LOC123181940, Complex III subunit 9, Triticum aestivum

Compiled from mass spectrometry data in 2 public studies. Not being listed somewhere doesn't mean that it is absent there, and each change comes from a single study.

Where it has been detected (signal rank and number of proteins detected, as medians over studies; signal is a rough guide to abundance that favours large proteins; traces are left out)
leaf  #640 of 4100 (1 study)
root  #860 of 6100 (1 study)

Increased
drought (20% PEG-6000, 8 days) vs control [leaves of hydroponically grown wheat seedlings (cultivar Leningradskaya 6)]: 1.5× (n=3)